Canis lupus SLC44A2 (Solute carrier family 44 member 2)

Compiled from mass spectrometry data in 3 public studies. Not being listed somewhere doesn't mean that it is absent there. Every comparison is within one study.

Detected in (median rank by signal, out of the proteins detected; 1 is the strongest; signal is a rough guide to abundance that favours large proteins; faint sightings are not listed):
  cerebrospinal fluid	rank 400 of 1000 (1 study)
  endothelial colony-forming cells	rank 2100 of 7200 (1 study)

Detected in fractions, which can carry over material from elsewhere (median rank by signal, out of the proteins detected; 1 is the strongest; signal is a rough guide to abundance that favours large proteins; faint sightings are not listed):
  cerebrospinal fluid, SEC fraction 5	rank 140 of 1200 (1 study)
  dog uterine stromal cells, extracellular vesicles	rank 190 of 2200 (1 study)
  cerebrospinal fluid, extracellular vesicles	rank 220 of 1300 (1 study)
  cerebrospinal fluid, depleted of abundant proteins	rank 300 of 1100 (1 study)

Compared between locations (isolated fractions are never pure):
  pooled cerebrospinal fluid from dogs; SEC fraction 3 (EV-enriched) vs intact CSF: 4.2x higher (n=3)
  pooled cerebrospinal fluid from dogs; SEC fraction 3 vs SEC fraction 4: 7.9x higher (n=3)